== Proteome of enlarged versus contact-inhibited human RPE1 cells during six-day palbociclib arrest (rows 1–193 of 1160) ==

RPE1 cells were arrested in G1 for six days with the CDK4/6 inhibitor palbociclib, either at low density, where they grow large, or after plating at near confluence, where contact inhibition limits their growth. Contact inhibition dampens mTOR signalling. The two conditions therefore differ in cell density and cell-cell contact as well as in size.

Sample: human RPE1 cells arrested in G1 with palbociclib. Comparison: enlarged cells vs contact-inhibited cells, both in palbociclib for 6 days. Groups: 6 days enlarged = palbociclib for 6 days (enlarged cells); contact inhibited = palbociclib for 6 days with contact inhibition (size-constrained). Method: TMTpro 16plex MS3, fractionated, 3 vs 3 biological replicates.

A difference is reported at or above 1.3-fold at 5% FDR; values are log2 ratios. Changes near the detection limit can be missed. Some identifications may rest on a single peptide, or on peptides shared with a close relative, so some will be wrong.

Of 5635 proteins tested, 497 were higher and 663 lower in “6 days enlarged” than in “contact inhibited”.

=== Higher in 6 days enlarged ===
{"gene_name": "RRM2", "accession": "P31350", "protein_name": "Ribonucleoside-diphosphate reductase subunit M2", "log2_fold_change": "+3.6", "q": "7e-07"}
{"gene_name": "MKI67", "accession": "P46013", "protein_name": "Proliferation marker protein Ki-67", "log2_fold_change": "+3.4", "q": "2e-07"}
{"gene_name": "CEP55", "accession": "Q53EZ4", "protein_name": "Centrosomal protein of 55 kDa", "log2_fold_change": "+3.2", "q": "3e-06"}
{"gene_name": "CDCP1", "accession": "Q9H5V8", "protein_name": "CUB domain-containing protein 1", "log2_fold_change": "+3.1", "q": "3e-06"}
{"gene_name": "TACC3", "accession": "Q9Y6A5", "protein_name": "Transforming acidic coiled-coil-containing protein 3", "log2_fold_change": "+2.9", "q": "6e-05"}
{"gene_name": "CDK1", "accession": "P06493", "protein_name": "Cyclin-dependent kinase 1", "log2_fold_change": "+2.9", "q": "4e-08"}
{"gene_name": "TOP2A", "accession": "P11388", "protein_name": "DNA topoisomerase 2-alpha", "log2_fold_change": "+2.8", "q": "3e-07"}
{"gene_name": "NCAPG", "accession": "Q9BPX3", "protein_name": "Condensin complex subunit 3", "log2_fold_change": "+2.4", "q": "2e-06"}
{"gene_name": "RACGAP1", "accession": "Q9H0H5", "protein_name": "Rac GTPase-activating protein 1", "log2_fold_change": "+2.3", "q": 0.0001}
{"gene_name": "ANLN", "accession": "Q9NQW6", "protein_name": "Anillin", "log2_fold_change": "+2.1", "q": "9e-07"}
{"gene_name": "PLAU", "accession": "P00749", "protein_name": "Urokinase-type plasminogen activator", "log2_fold_change": "+2.1", "q": "7e-07"}
{"gene_name": "BNIP3", "accession": "Q12983", "protein_name": "BCL2/adenovirus E1B 19 kDa protein-interacting protein 3", "log2_fold_change": "+2.0", "q": "2e-06"}
{"gene_name": "MCM6", "accession": "Q14566", "protein_name": "DNA replication licensing factor MCM6", "log2_fold_change": "+2.0", "q": "1e-06"}
{"gene_name": "UBE2C", "accession": "O00762", "protein_name": "Ubiquitin-conjugating enzyme E2 C", "log2_fold_change": "+2.0", "q": 0.0001}
{"gene_name": "ARHGDIB", "accession": "P52566", "protein_name": "Rho GDP-dissociation inhibitor 2", "log2_fold_change": "+1.8", "q": "6e-09"}
{"gene_name": "MCM5", "accession": "P33992", "protein_name": "DNA replication licensing factor MCM5", "log2_fold_change": "+1.8", "q": "5e-07"}
{"gene_name": "MCM4", "accession": "P33991", "protein_name": "DNA replication licensing factor MCM4", "log2_fold_change": "+1.8", "q": "5e-07"}
{"gene_name": "CKAP2", "accession": "Q8WWK9", "protein_name": "Cytoskeleton-associated protein 2", "log2_fold_change": "+1.7", "q": 0.0001}
{"gene_name": "SDC1", "accession": "P18827", "protein_name": "Syndecan-1", "log2_fold_change": "+1.7", "q": "2e-05"}
{"gene_name": "MYPN", "accession": "Q86TC9", "protein_name": "Myopalladin", "log2_fold_change": "+1.6", "q": "1e-06"}
{"gene_name": "TRIP13", "accession": "Q15645", "protein_name": "Pachytene checkpoint protein 2 homolog", "log2_fold_change": "+1.6", "q": "6e-07"}
{"gene_name": "ZNF185", "accession": "O15231", "protein_name": "Zinc finger protein 185", "log2_fold_change": "+1.5", "q": "2e-05"}
{"gene_name": "MCM3", "accession": "P25205", "protein_name": "DNA replication licensing factor MCM3", "log2_fold_change": "+1.5", "q": "5e-09"}
{"gene_name": "SEMA7A", "accession": "O75326", "protein_name": "Semaphorin-7A", "log2_fold_change": "+1.5", "q": "4e-08"}
{"gene_name": "NCAPD2", "accession": "Q15021", "protein_name": "Condensin complex subunit 1", "log2_fold_change": "+1.5", "q": "9e-05"}
{"gene_name": "MCM2", "accession": "P49736", "protein_name": "DNA replication licensing factor MCM2", "log2_fold_change": "+1.5", "q": "6e-08"}
{"gene_name": "KNTC1", "accession": "P50748", "protein_name": "Kinetochore-associated protein 1", "log2_fold_change": "+1.4", "q": "6e-06"}
{"gene_name": "RRM1", "accession": "P23921", "protein_name": "Ribonucleoside-diphosphate reductase large subunit", "log2_fold_change": "+1.4", "q": "4e-08"}
{"gene_name": "DAB2", "accession": "P98082", "protein_name": "Disabled homolog 2", "log2_fold_change": "+1.4", "q": "7e-09"}
{"gene_name": "CAVIN2", "accession": "O95810", "protein_name": "Caveolae-associated protein 2", "log2_fold_change": "+1.4", "q": "5e-07"}
{"gene_name": "SH2D4A", "accession": "Q9H788", "protein_name": "SH2 domain-containing protein 4A", "log2_fold_change": "+1.4", "q": "5e-09"}
{"gene_name": "CDKN1A", "accession": "P38936", "protein_name": "Cyclin-dependent kinase inhibitor 1", "log2_fold_change": "+1.4", "q": 0.0001}
{"gene_name": "TK1", "accession": "P04183", "protein_name": "Thymidine kinase, cytosolic", "log2_fold_change": "+1.4", "q": "2e-05"}
{"gene_name": "LIG1", "accession": "P18858", "protein_name": "DNA ligase 1", "log2_fold_change": "+1.3", "q": "7e-05"}
{"gene_name": "PAPSS2", "accession": "O95340", "protein_name": "Bifunctional 3'-phosphoadenosine 5'-phosphosulfate synthase 2", "log2_fold_change": "+1.3", "q": "5e-09"}
{"gene_name": "SIRPB1", "accession": "O00241", "protein_name": "Signal-regulatory protein beta-1", "log2_fold_change": "+1.3", "q": 0.0001}
{"gene_name": "APOBEC3F", "accession": "Q8IUX4", "protein_name": "DNA dC->dU-editing enzyme APOBEC-3F", "log2_fold_change": "+1.3", "q": 0.0002}
{"gene_name": "MAD2L1", "accession": "Q13257", "protein_name": "Mitotic spindle assembly checkpoint protein MAD2A", "log2_fold_change": "+1.2", "q": "1e-06"}
{"gene_name": "PLIN2", "accession": "Q99541", "protein_name": "Perilipin-2", "log2_fold_change": "+1.2", "q": "3e-06"}
{"gene_name": "PRPS1", "accession": "P60891", "protein_name": "Ribose-phosphate pyrophosphokinase 1", "log2_fold_change": "+1.2", "q": "4e-07"}
{"gene_name": "PNMA2", "accession": "Q9UL42", "protein_name": "Paraneoplastic antigen Ma2", "log2_fold_change": "+1.2", "q": "4e-08"}
{"gene_name": "SMC2", "accession": "O95347", "protein_name": "Structural maintenance of chromosomes protein 2", "log2_fold_change": "+1.2", "q": "2e-07"}
{"gene_name": "ANGPTL4", "accession": "Q9BY76", "protein_name": "Angiopoietin-related protein 4", "log2_fold_change": "+1.2", "q": "6e-06"}
{"gene_name": "ACAD10", "accession": "Q6JQN1", "protein_name": "Acyl-CoA dehydrogenase family member 10", "log2_fold_change": "+1.2", "q": "1e-05"}
{"gene_name": "TOMM34", "accession": "Q15785", "protein_name": "Mitochondrial import receptor subunit TOM34", "log2_fold_change": "+1.2", "q": "5e-08"}
{"gene_name": "CDK2", "accession": "P24941", "protein_name": "Cyclin-dependent kinase 2", "log2_fold_change": "+1.2", "q": "1e-05"}
{"gene_name": "ACTBL2", "accession": "Q562R1", "protein_name": "Beta-actin-like protein 2", "log2_fold_change": "+1.2", "q": "2e-06"}
{"gene_name": "SMC4", "accession": "Q9NTJ3", "protein_name": "Structural maintenance of chromosomes protein 4", "log2_fold_change": "+1.1", "q": "3e-07"}
{"gene_name": "SORT1", "accession": "Q99523", "protein_name": "Sortilin", "log2_fold_change": "+1.1", "q": "3e-05"}
{"gene_name": "GLTP", "accession": "Q9NZD2", "protein_name": "Glycolipid transfer protein", "log2_fold_change": "+1.1", "q": "1e-07"}
{"gene_name": "CHRDL1", "accession": "Q9BU40", "protein_name": "Chordin-like protein 1", "log2_fold_change": "+1.1", "q": "4e-05"}
{"gene_name": "MME", "accession": "P08473", "protein_name": "Neprilysin", "log2_fold_change": "+1.1", "q": "2e-06"}
{"gene_name": "RAB3B", "accession": "P20337", "protein_name": "Ras-related protein Rab-3B", "log2_fold_change": "+1.1", "q": "3e-07"}
{"gene_name": "CAND2", "accession": "O75155", "protein_name": "Cullin-associated NEDD8-dissociated protein 2", "log2_fold_change": "+1.0", "q": 0.001}
{"gene_name": "CEMIP2", "accession": "Q9UHN6", "protein_name": "Cell surface hyaluronidase CEMIP2", "log2_fold_change": "+1.0", "q": "4e-07"}
{"gene_name": "CLSTN2", "accession": "Q9H4D0", "protein_name": "Calsyntenin-2", "log2_fold_change": "+1.0", "q": "3e-05"}
{"gene_name": "LPXN", "accession": "O60711", "protein_name": "Leupaxin", "log2_fold_change": "+1.0", "q": "2e-06"}
{"gene_name": "NES", "accession": "P48681", "protein_name": "Nestin", "log2_fold_change": "+1.0", "q": "2e-07"}
{"gene_name": "SCD5", "accession": "Q86SK9", "protein_name": "Stearoyl-CoA desaturase 5", "log2_fold_change": "+1.0", "q": "1e-06"}
{"gene_name": "MAP3K20", "accession": "Q9NYL2", "protein_name": "Mitogen-activated protein kinase kinase kinase 20", "log2_fold_change": "+1.0", "q": "1e-07"}
{"gene_name": "ISG15", "accession": "P05161", "protein_name": "Ubiquitin-like protein ISG15", "log2_fold_change": "+1.0", "q": "3e-07"}
{"gene_name": "MCM7", "accession": "P33993", "protein_name": "DNA replication licensing factor MCM7", "log2_fold_change": "+1.0", "q": "2e-07"}
{"gene_name": "CCP110", "accession": "O43303", "protein_name": "Centriolar coiled-coil protein of 110 kDa", "log2_fold_change": "+1.0", "q": 0.05}
{"gene_name": "BUB1B", "accession": "O60566", "protein_name": "Mitotic checkpoint serine/threonine-protein kinase BUB1 beta", "log2_fold_change": "+1.0", "q": 0.005}
{"gene_name": "PALMD", "accession": "Q9NP74", "protein_name": "Palmdelphin", "log2_fold_change": "+1.0", "q": "1e-05"}
{"gene_name": "ITGB3", "accession": "P05106", "protein_name": "Integrin beta-3", "log2_fold_change": "+1.0", "q": 0.0004}
{"gene_name": "PGM5", "accession": "Q15124", "protein_name": "Phosphoglucomutase-like protein 5", "log2_fold_change": "+1.0", "q": "4e-07"}
{"gene_name": "FAM111A", "accession": "Q96PZ2", "protein_name": "Serine protease FAM111A", "log2_fold_change": "+1.0", "q": 0.01}
{"gene_name": "CIP2A", "accession": "Q8TCG1", "protein_name": "Protein CIP2A", "log2_fold_change": "+1.0", "q": 0.0001}
{"gene_name": "GPRC5A", "accession": "Q8NFJ5", "protein_name": "Retinoic acid-induced protein 3", "log2_fold_change": "+0.9", "q": "3e-07"}
{"gene_name": "PBK", "accession": "Q96KB5", "protein_name": "Lymphokine-activated killer T-cell-originated protein kinase", "log2_fold_change": "+0.9", "q": 0.001}
{"gene_name": "PCNA", "accession": "P12004", "protein_name": "Proliferating cell nuclear antigen", "log2_fold_change": "+0.9", "q": "4e-07"}
{"gene_name": "POP4", "accession": "O95707", "protein_name": "Ribonuclease P protein subunit p29", "log2_fold_change": "+0.9", "q": 0.01}
{"gene_name": "HERC4", "accession": "Q5GLZ8", "protein_name": "Probable E3 ubiquitin-protein ligase HERC4", "log2_fold_change": "+0.9", "q": "4e-07"}
{"gene_name": "APOL2", "accession": "Q9BQE5", "protein_name": "Apolipoprotein L2", "log2_fold_change": "+0.9", "q": "5e-08"}
{"gene_name": "CASP3", "accession": "P42574", "protein_name": "Caspase-3", "log2_fold_change": "+0.9", "q": "8e-08"}
{"gene_name": "NUDT15", "accession": "Q9NV35", "protein_name": "Nucleotide triphosphate diphosphatase NUDT15", "log2_fold_change": "+0.9", "q": "2e-06"}
{"gene_name": "STUB1", "accession": "Q9UNE7", "protein_name": "E3 ubiquitin-protein ligase CHIP", "log2_fold_change": "+0.9", "q": "6e-07"}
{"gene_name": "ABLIM3", "accession": "O94929", "protein_name": "Actin-binding LIM protein 3", "log2_fold_change": "+0.9", "q": 0.0005}
{"gene_name": "CHML", "accession": "P26374", "protein_name": "Rab proteins geranylgeranyltransferase component A 2", "log2_fold_change": "+0.9", "q": 0.001}
{"gene_name": "PATJ", "accession": "Q8NI35", "protein_name": "InaD-like protein", "log2_fold_change": "+0.9", "q": 0.02}
{"gene_name": "PALM2AKAP2", "accession": "Q9Y2D5", "protein_name": "PALM2-AKAP2 fusion protein", "log2_fold_change": "+0.9", "q": "8e-08"}
{"gene_name": "ARHGAP29", "accession": "Q52LW3", "protein_name": "Rho GTPase-activating protein 29", "log2_fold_change": "+0.9", "q": "4e-08"}
{"gene_name": "PJA2", "accession": "O43164", "protein_name": "E3 ubiquitin-protein ligase Praja-2", "log2_fold_change": "+0.9", "q": 0.02}
{"gene_name": "CPA4", "accession": "Q9UI42", "protein_name": "Carboxypeptidase A4", "log2_fold_change": "+0.9", "q": "2e-07"}
{"gene_name": "FAM210A", "accession": "Q96ND0", "protein_name": "Protein FAM210A", "log2_fold_change": "+0.9", "q": 0.003}
{"gene_name": "CEP112", "accession": "Q8N8E3", "protein_name": "Centrosomal protein of 112 kDa", "log2_fold_change": "+0.9", "q": 0.002}
{"gene_name": "NT5C2", "accession": "P49902", "protein_name": "Cytosolic purine 5'-nucleotidase", "log2_fold_change": "+0.9", "q": "4e-07"}
{"gene_name": "PRPS2", "accession": "P11908", "protein_name": "Ribose-phosphate pyrophosphokinase 2", "log2_fold_change": "+0.9", "q": "1e-07"}
{"gene_name": "CLN6", "accession": "Q9NWW5", "protein_name": "Ceroid-lipofuscinosis neuronal protein 6", "log2_fold_change": "+0.9", "q": 0.002}
{"gene_name": "SDCCAG8", "accession": "Q86SQ7", "protein_name": "Serologically defined colon cancer antigen 8", "log2_fold_change": "+0.9", "q": 0.03}
{"gene_name": "NIBAN1", "accession": "Q9BZQ8", "protein_name": "Protein Niban 1", "log2_fold_change": "+0.9", "q": 0.0002}
{"gene_name": "PSD3", "accession": "Q9NYI0", "protein_name": "PH and SEC7 domain-containing protein 3", "log2_fold_change": "+0.9", "q": "6e-06"}
{"gene_name": "WFS1", "accession": "O76024", "protein_name": "Wolframin", "log2_fold_change": "+0.9", "q": "2e-07"}
{"gene_name": "BCAR3", "accession": "O75815", "protein_name": "Breast cancer anti-estrogen resistance protein 3", "log2_fold_change": "+0.9", "q": "7e-07"}
{"gene_name": "BCAR1", "accession": "P56945", "protein_name": "Breast cancer anti-estrogen resistance protein 1", "log2_fold_change": "+0.9", "q": "7e-06"}

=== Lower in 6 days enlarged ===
{"gene": "PDLIM3", "accession": "Q53GG5", "description": "PDZ and LIM domain protein 3", "log2_fold_change": -2.7, "q": "8e-07"}
{"gene": "PPL", "accession": "O60437", "description": "Periplakin", "log2_fold_change": -2.5, "q": "3e-07"}
{"gene": "COL1A1", "accession": "P02452", "description": "Collagen alpha-1(I) chain", "log2_fold_change": -2.5, "q": "6e-06"}
{"gene": "PTGIS", "accession": "Q16647", "description": "Prostacyclin synthase", "log2_fold_change": -2.4, "q": "5e-09"}
{"gene": "ABCC3", "accession": "O15438", "description": "ATP-binding cassette sub-family C member 3", "log2_fold_change": -2.2, "q": "7e-06"}
{"gene": "ITGA11", "accession": "Q9UKX5", "description": "Integrin alpha-11", "log2_fold_change": -2.0, "q": "5e-09"}
{"gene": "CRIP2", "accession": "P52943", "description": "Cysteine-rich protein 2", "log2_fold_change": -1.9, "q": "3e-07"}
{"gene": "PTX3", "accession": "P26022", "description": "Pentraxin-related protein PTX3", "log2_fold_change": -1.8, "q": "4e-05"}
{"gene": "ANK3", "accession": "Q12955", "description": "Ankyrin-3", "log2_fold_change": -1.8, "q": "6e-08"}
{"gene": "GAA", "accession": "P10253", "description": "Lysosomal alpha-glucosidase", "log2_fold_change": -1.8, "q": "3e-09"}
{"gene": "GPNMB", "accession": "Q14956", "description": "Transmembrane glycoprotein NMB", "log2_fold_change": -1.8, "q": "5e-09"}
{"gene": "GJA1", "accession": "P17302", "description": "Gap junction alpha-1 protein", "log2_fold_change": -1.8, "q": "6e-09"}
{"gene": "CPQ", "accession": "Q9Y646", "description": "Carboxypeptidase Q", "log2_fold_change": -1.8, "q": "7e-08"}
{"gene": "RBP1", "accession": "P09455", "description": "Retinol-binding protein 1", "log2_fold_change": -1.7, "q": "2e-09"}
{"gene": "CTSF", "accession": "Q9UBX1", "description": "Cathepsin F", "log2_fold_change": -1.7, "q": "3e-06"}
{"gene": "CTSD", "accession": "P07339", "description": "Cathepsin D", "log2_fold_change": -1.7, "q": "4e-08"}
{"gene": "H1-4", "accession": "P10412", "description": "Histone H1.4", "log2_fold_change": -1.7, "q": "4e-08"}
{"gene": "UPP1", "accession": "Q16831", "description": "Uridine phosphorylase 1", "log2_fold_change": -1.6, "q": 0.0007}
{"gene": "ITGBL1", "accession": "O95965", "description": "Integrin beta-like protein 1", "log2_fold_change": -1.6, "q": "5e-07"}
{"gene": "FUT11", "accession": "Q495W5", "description": "GDP-fucose protein O-fucosyltransferase 4", "log2_fold_change": -1.5, "q": "6e-06"}
{"gene": "WTAP", "accession": "Q15007", "description": "Pre-mRNA-splicing regulator WTAP", "log2_fold_change": -1.5, "q": 0.004}
{"gene": "CTSZ", "accession": "Q9UBR2", "description": "Cathepsin Z", "log2_fold_change": -1.5, "q": "7e-08"}
{"gene": "CTSA", "accession": "P10619", "description": "Lysosomal protective protein", "log2_fold_change": -1.5, "q": "6e-08"}
{"gene": "ASNS", "accession": "P08243", "description": "Asparagine synthetase [glutamine-hydrolyzing]", "log2_fold_change": -1.5, "q": "5e-08"}
{"gene": "TIMP1", "accession": "P01033", "description": "Metalloproteinase inhibitor 1", "log2_fold_change": -1.5, "q": "3e-05"}
{"gene": "DSP", "accession": "P15924", "description": "Desmoplakin", "log2_fold_change": -1.5, "q": "5e-09"}
{"gene": "LTBP3", "accession": "Q9NS15", "description": "Latent-transforming growth factor beta-binding protein 3", "log2_fold_change": -1.4, "q": "2e-07"}
{"gene": "SORBS2", "accession": "O94875", "description": "Sorbin and SH3 domain-containing protein 2", "log2_fold_change": -1.4, "q": "3e-07"}
{"gene": "ZNF703", "accession": "Q9H7S9", "description": "Zinc finger protein 703", "log2_fold_change": -1.4, "q": 0.003}
{"gene": "IDS", "accession": "P22304", "description": "Iduronate 2-sulfatase", "log2_fold_change": -1.4, "q": "9e-07"}
{"gene": "CMTM3", "accession": "Q96MX0", "description": "CKLF-like MARVEL transmembrane domain-containing protein 3", "log2_fold_change": -1.4, "q": "3e-06"}
{"gene": "COL12A1", "accession": "Q99715", "description": "Collagen alpha-1(XII) chain", "log2_fold_change": -1.4, "q": "5e-09"}
{"gene": "DYNC2I1", "accession": "Q8WVS4", "description": "Cytoplasmic dynein 2 intermediate chain 1", "log2_fold_change": -1.4, "q": 0.0008}
{"gene": "SYNE2", "accession": "Q8WXH0", "description": "Nesprin-2", "log2_fold_change": -1.4, "q": 0.0008}
{"gene": "GUSB", "accession": "P08236", "description": "Beta-glucuronidase", "log2_fold_change": -1.4, "q": "5e-08"}
{"gene": "PLPP3", "accession": "O14495", "description": "Phospholipid phosphatase 3", "log2_fold_change": -1.4, "q": "3e-07"}
{"gene": "PLD3", "accession": "Q8IV08", "description": "5'-3' exonuclease PLD3", "log2_fold_change": -1.4, "q": "7e-09"}
{"gene": "H1-5", "accession": "P16401", "description": "Histone H1.5", "log2_fold_change": -1.4, "q": "3e-07"}
{"gene": "SUN2", "accession": "Q9UH99", "description": "SUN domain-containing protein 2", "log2_fold_change": -1.3, "q": "4e-08"}
{"gene": "CRYAB", "accession": "P02511", "description": "Alpha-crystallin B chain", "log2_fold_change": -1.3, "q": "5e-09"}
{"gene": "PLA2G4A", "accession": "P47712", "description": "Cytosolic phospholipase A2", "log2_fold_change": -1.3, "q": "1e-05"}
{"gene": "TXNDC5", "accession": "Q8NBS9", "description": "Thioredoxin domain-containing protein 5", "log2_fold_change": -1.3, "q": "5e-09"}
{"gene": "NPC2", "accession": "P61916", "description": "NPC intracellular cholesterol transporter 2", "log2_fold_change": -1.3, "q": "4e-08"}
{"gene": "SULF1", "accession": "Q8IWU6", "description": "Extracellular sulfatase Sulf-1", "log2_fold_change": -1.3, "q": "7e-07"}
{"gene": "PBXIP1", "accession": "Q96AQ6", "description": "Pre-B-cell leukemia transcription factor-interacting protein 1", "log2_fold_change": -1.3, "q": "4e-08"}
{"gene": "TDG", "accession": "Q13569", "description": "G/T mismatch-specific thymine DNA glycosylase", "log2_fold_change": -1.3, "q": "3e-05"}
{"gene": "SPARC", "accession": "P09486", "description": "SPARC", "log2_fold_change": -1.3, "q": "3e-07"}
{"gene": "FUCA1", "accession": "P04066", "description": "Tissue alpha-L-fucosidase", "log2_fold_change": -1.3, "q": "4e-07"}
{"gene": "HDGFL3", "accession": "Q9Y3E1", "description": "Hepatoma-derived growth factor-related protein 3", "log2_fold_change": -1.3, "q": "4e-08"}
{"gene": "MMP2", "accession": "P08253", "description": "72 kDa type IV collagenase", "log2_fold_change": -1.2, "q": "8e-06"}
{"gene": "HINT3", "accession": "Q9NQE9", "description": "Adenosine 5'-monophosphoramidase HINT3", "log2_fold_change": -1.2, "q": 0.001}
{"gene": "CFH", "accession": "P08603", "description": "Complement factor H", "log2_fold_change": -1.2, "q": "3e-08"}
{"gene": "PRCP", "accession": "P42785", "description": "Lysosomal Pro-X carboxypeptidase", "log2_fold_change": -1.2, "q": "4e-08"}
{"gene": "EPN2", "accession": "O95208", "description": "Epsin-2", "log2_fold_change": -1.2, "q": 0.001}
{"gene": "DPP7", "accession": "Q9UHL4", "description": "Dipeptidyl peptidase 2", "log2_fold_change": -1.2, "q": "8e-08"}
{"gene": "SVIL", "accession": "O95425", "description": "Supervillin", "log2_fold_change": -1.2, "q": "4e-08"}
{"gene": "FKBP7", "accession": "Q9Y680", "description": "Peptidyl-prolyl cis-trans isomerase FKBP7", "log2_fold_change": -1.2, "q": "1e-07"}
{"gene": "PHIP", "accession": "Q8WWQ0", "description": "PH-interacting protein", "log2_fold_change": -1.2, "q": 0.001}
{"gene": "SPNS1", "accession": "Q9H2V7", "description": "Protein spinster homolog 1", "log2_fold_change": -1.2, "q": 0.007}
{"gene": "MORF4L1", "accession": "Q9UBU8", "description": "Mortality factor 4-like protein 1", "log2_fold_change": -1.2, "q": 0.0005}
{"gene": "FAP", "accession": "Q12884", "description": "Prolyl endopeptidase FAP", "log2_fold_change": -1.2, "q": "8e-09"}
{"gene": "LPCAT2", "accession": "Q7L5N7", "description": "Lysophosphatidylcholine acyltransferase 2", "log2_fold_change": -1.2, "q": "4e-07"}
{"gene": "SERPINE2", "accession": "P07093", "description": "Glia-derived nexin", "log2_fold_change": -1.2, "q": "2e-06"}
{"gene": "H2BC1", "accession": "Q96A08", "description": "Histone H2B type 1-A", "log2_fold_change": -1.2, "q": "4e-08"}
{"gene": "H1-10", "accession": "Q92522", "description": "Histone H1.10", "log2_fold_change": -1.2, "q": "7e-07"}
{"gene": "PTPRA", "accession": "P18433", "description": "Receptor-type tyrosine-protein phosphatase alpha", "log2_fold_change": -1.2, "q": "2e-05"}
{"gene": "LTBP1", "accession": "Q14766", "description": "Latent-transforming growth factor beta-binding protein 1", "log2_fold_change": -1.2, "q": 0.007}
{"gene": "VKORC1", "accession": "Q9BQB6", "description": "Vitamin K epoxide reductase complex subunit 1", "log2_fold_change": -1.2, "q": "7e-08"}
{"gene": "MANBA", "accession": "O00462", "description": "Beta-mannosidase", "log2_fold_change": -1.2, "q": "1e-05"}
{"gene": "GALNS", "accession": "P34059", "description": "N-acetylgalactosamine-6-sulfatase", "log2_fold_change": -1.2, "q": "5e-05"}
{"gene": "FHL1", "accession": "Q13642", "description": "Four and a half LIM domains protein 1", "log2_fold_change": -1.1, "q": "7e-06"}
{"gene": "H1-2", "accession": "P16403", "description": "Histone H1.2", "log2_fold_change": -1.1, "q": "1e-07"}
{"gene": "SERPINH1", "accession": "P50454", "description": "Serpin H1", "log2_fold_change": -1.1, "q": "1e-08"}
{"gene": "RNF40", "accession": "O75150", "description": "E3 ubiquitin-protein ligase BRE1B", "log2_fold_change": -1.1, "q": "2e-06"}
{"gene": "GLB1", "accession": "P16278", "description": "Beta-galactosidase", "log2_fold_change": -1.1, "q": "4e-08"}
{"gene": "ZKSCAN1", "accession": "P17029", "description": "Zinc finger protein with KRAB and SCAN domains 1", "log2_fold_change": -1.1, "q": 0.02}
{"gene": "CMTM4", "accession": "Q8IZR5", "description": "CKLF-like MARVEL transmembrane domain-containing protein 4", "log2_fold_change": -1.1, "q": 0.001}
{"gene": "LGALS3", "accession": "P17931", "description": "Galectin-3", "log2_fold_change": -1.1, "q": "4e-08"}
{"gene": "H2AC4", "accession": "P04908", "description": "Histone H2A type 1-B/E", "log2_fold_change": -1.1, "q": "9e-06"}
{"gene": "ITGB5", "accession": "P18084", "description": "Integrin beta-5", "log2_fold_change": -1.1, "q": "1e-07"}
{"gene": "NBEA", "accession": "Q8NFP9", "description": "Neurobeachin", "log2_fold_change": -1.1, "q": "3e-06"}
{"gene": "VCAN", "accession": "P13611", "description": "Versican core protein", "log2_fold_change": -1.1, "q": "7e-08"}
{"gene": "ARSA", "accession": "P15289", "description": "Arylsulfatase A", "log2_fold_change": -1.1, "q": "2e-07"}
{"gene": "LIMD2", "accession": "Q9BT23", "description": "LIM domain-containing protein 2", "log2_fold_change": -1.1, "q": 0.003}
{"gene": "CRELD1", "accession": "Q96HD1", "description": "Protein disulfide isomerase CRELD1", "log2_fold_change": -1.1, "q": "3e-06"}
{"gene": "SPEN", "accession": "Q96T58", "description": "Msx2-interacting protein", "log2_fold_change": -1.1, "q": 0.0004}
{"gene": "STC2", "accession": "O76061", "description": "Stanniocalcin-2", "log2_fold_change": -1.1, "q": "5e-06"}
{"gene": "CTBS", "accession": "Q01459", "description": "Di-N-acetylchitobiase", "log2_fold_change": -1.1, "q": "2e-06"}
{"gene": "CHD3", "accession": "Q12873", "description": "Chromodomain-helicase-DNA-binding protein 3", "log2_fold_change": -1.0, "q": 0.0002}
{"gene": "POLR2M", "accession": "P0CAP2", "description": "DNA-directed RNA polymerase II subunit GRINL1A", "log2_fold_change": -1.0, "q": 0.002}
{"gene": "GCOM2", "accession": "Q9BZD3", "description": "", "log2_fold_change": -1.0, "q": 0.001}
{"gene": "SELENOW", "accession": "P63302", "description": "Selenoprotein W", "log2_fold_change": -1.0, "q": 0.0001}
{"gene": "EFEMP1", "accession": "Q12805", "description": "EGF-containing fibulin-like extracellular matrix protein 1", "log2_fold_change": -1.0, "q": "7e-07"}
{"gene": "SRSF4", "accession": "Q08170", "description": "Serine/arginine-rich splicing factor 4", "log2_fold_change": -1.0, "q": 0.0003}
{"gene": "RYBP", "accession": "Q8N488", "description": "RING1 and YY1-binding protein", "log2_fold_change": -1.0, "q": 0.0008}
{"gene": "H2BC26", "accession": "Q8N257", "description": "Histone H2B type 3-B", "log2_fold_change": -1.0, "q": "6e-07"}
{"gene": "H2AX", "accession": "P16104", "description": "Histone H2AX", "log2_fold_change": -1.0, "q": "4e-07"}

Enlarged cells have more cell-cycle and replication proteins, including RRM2, MKI67, CDK1, TOP2A and MCM2–6. The confluent cells are richer in lysosomal enzymes such as cathepsins D, F, Z and A, in matrix and junction proteins such as COL1A1, ITGA11, GJA1 and desmoplakin, and in PTGIS. Many of these likely reflect dense culture rather than size alone, while the lower histone H1.4 in enlarged cells fits dilution of chromatin in a larger volume.